== hsp10 (Heat shock protein 10 isoform X1) in Salmo salar ==

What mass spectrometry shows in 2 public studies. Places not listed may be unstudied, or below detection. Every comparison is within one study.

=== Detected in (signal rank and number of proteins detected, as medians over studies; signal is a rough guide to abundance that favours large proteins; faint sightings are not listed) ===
- optic tectum; rank 420 of 9400 (1 study)
- telencephalon; rank 430 of 9700 (1 study)
- cerebellum; rank 450 of 9300 (1 study)
- medulla oblongata; rank 600 of 9100 (1 study)
- pituitary gland; rank 1700 of 9400 (1 study)
- skin mucus; rank 530 of 860 (1 study)